# LOC100777228 Uncharacterized protein in Glycine max

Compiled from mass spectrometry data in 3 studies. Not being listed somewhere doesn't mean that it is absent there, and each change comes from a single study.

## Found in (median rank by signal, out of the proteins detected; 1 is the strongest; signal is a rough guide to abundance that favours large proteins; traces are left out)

seed | #1100 of 3500 (1 study)
tempeh (microbial community with Glycine max) | #730 of 1100 (1 study)
alternative protein food | #1600 of 4300 (1 study)